# PF3D7_1134200 (Ribosomal RNA-processing protein 12-like conserved domain-containing protein), Plasmodium falciparum

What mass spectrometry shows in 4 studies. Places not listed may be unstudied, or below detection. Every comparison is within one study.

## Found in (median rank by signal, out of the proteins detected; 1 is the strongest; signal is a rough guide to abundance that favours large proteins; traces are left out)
- cultured cells (Plasmodium falciparum with Homo sapiens)  no. 1100 of 2500 (1 study)
- cultured cells  no. 1400 of 3800 (2 studies, 1200 to 1600)
- asexual blood stage (Plasmodium falciparum with Homo sapiens)  no. 2100 of 5900 (1 study)
- gametocytes  no. 1800 of 4300 (1 study)

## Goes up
- Plasmodium falciparum parasites in cultured human red blood cells, whole cell lysate | GID2 knockout vs wild type | 2.6× (n=5)